## RAP1B – small monomeric GTPase, Sus scrofa

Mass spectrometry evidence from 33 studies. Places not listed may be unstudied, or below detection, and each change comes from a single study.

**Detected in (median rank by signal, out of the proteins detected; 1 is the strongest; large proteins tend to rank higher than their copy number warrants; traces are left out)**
glomerulus [#63 of 1400 (1 study)]
lung [#140 of 4600 (1 study)]
pituitary gland [#230 of 6400 (1 study)]
longissimus dorsi muscle [#200 of 5100 (1 study)]
lung [#270 of 4200 (2 studies, 95 to 440)]
lung lower lobe [#240 of 3200 (1 study)]
lung upper lobe [#240 of 2900 (1 study)]
granulosa cells [#280 of 3700 (2 studies, 250 to 310)]
proximal colon [#280 of 3500 (1 study)]
cecum [#300 of 3500 (1 study)]
blood plasma [#160 of 1000 (1 study)]
anterior pituitary cells [#420 of 6400 (1 study)]
distal colon [#350 of 3200 (1 study)]
jejunum [#370 of 3500 (1 study)]
small intestine submucosa [#250 of 1300 (1 study)]
bladder urothelium [#170 of 490 (1 study)]
stomach pylorus [#440 of 3000 (1 study)]
airway leukocytes [#400 of 2400 (1 study)]
ileum [#480 of 3300 (1 study)]
heart [#410 of 2400 (1 study)]
pancreatic ductal organoids [#780 of 8300 (1 study)]
stomach fundus [#450 of 2400 (1 study)]
endometrium [#690 of 5100 (1 study)]
heart left ventricle [#620 of 3500 (1 study)]
peripheral blood mononuclear cells [#600 of 2800 (1 study)]
heart [#470 of 1400 (1 study)]
liver [#790 of 3700 (2 studies, 680 to 900)]
vocal fold [#520 of 1600 (1 study)]
duodenum [#830 of 3500 (1 study)]
breast [#730 of 2200 (1 study)]
artery [#780 of 2100 (1 study)]
oocytes [#750 of 1700 (1 study)]
pancreas [#1500 of 6500 (2 studies, 640 to 2300)]
fermented sausage (Sus scrofa with Lactococcus lactis) [#1000 of 1900 (1 study)]
skeletal muscle [#1500 of 3000 (1 study)]
IPEC-J2 cells (Sus scrofa with Salmonella enterica) [#1400 of 2100 (1 study)]

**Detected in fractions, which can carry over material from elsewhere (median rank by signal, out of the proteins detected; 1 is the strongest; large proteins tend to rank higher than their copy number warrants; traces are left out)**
seminal plasma, extracellular vesicles [#210 of 1700 (3 studies, 66 to 230)]
gastric parietal cells, tubulovesicles [#330 of 2400 (1 study)]
gastric parietal cells, stimulation-associated vesicles [#440 of 2400 (1 study)]

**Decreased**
6 months vs 0 months old, large-body Lijiang pigs [longissimus dorsi muscle of large-body Lijiang pigs]: 1.8x (n=3)